Non-esterified fatty acids in serum from adult human control patients without cancer

Serum was collected from adult patients without cancer who donated blood to a tissue bank that also serves patients undergoing surgery for pancreatic cancer. A targeted mass spectrometry panel quantified the non-esterified (free) fatty acids circulating in the blood. These fatty acids are released mainly from adipose tissue triglycerides and carried bound to albumin, and they serve as a major fuel for muscle and other tissues.

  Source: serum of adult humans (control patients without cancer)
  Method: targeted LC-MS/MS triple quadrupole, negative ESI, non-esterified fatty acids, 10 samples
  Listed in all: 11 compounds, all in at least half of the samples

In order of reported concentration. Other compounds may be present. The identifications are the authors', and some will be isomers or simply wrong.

{"rank": 1, "name": "Oleic acid"}
{"rank": 2, "name": "Palmitic acid"}
{"rank": 3, "name": "Linoleic acid"}
{"rank": 4, "name": "Stearic acid"}
{"rank": 5, "name": "Palmitoleic acid"}
{"rank": 6, "name": "Linolenic acid"}
{"rank": 7, "name": "Elaidic acid"}
{"rank": 8, "name": "Myristic acid"}
{"rank": 9, "name": "Arachidonic acid"}
{"rank": 10, "name": "DHA"}
{"rank": 11, "name": "EPA"}

Oleic, palmitic and linoleic acids lead the panel, followed by stearic acid, which matches the usual make-up of circulating free fatty acids released from adipose stores. The long-chain omega-3 fatty acids DHA and EPA, along with arachidonic acid, are much lower. Serum free fatty acid levels depend strongly on fasting state and sample handling.